Title: Rhizobium favelukesii Isocitrate dehydrogenase (icdA)

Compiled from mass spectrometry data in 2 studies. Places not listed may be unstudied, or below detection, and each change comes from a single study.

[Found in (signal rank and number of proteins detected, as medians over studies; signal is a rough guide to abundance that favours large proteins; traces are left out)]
cultured cells [rank 74 of 3300 (1 study)]

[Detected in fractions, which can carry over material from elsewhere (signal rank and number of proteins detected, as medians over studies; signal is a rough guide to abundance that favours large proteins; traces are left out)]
cultured cells, cytosol [rank 16 of 1800 (1 study)]
cultured cells, membranes [rank 77 of 2800 (1 study)]
cultured cells, culture medium [rank 140 of 1000 (1 study)]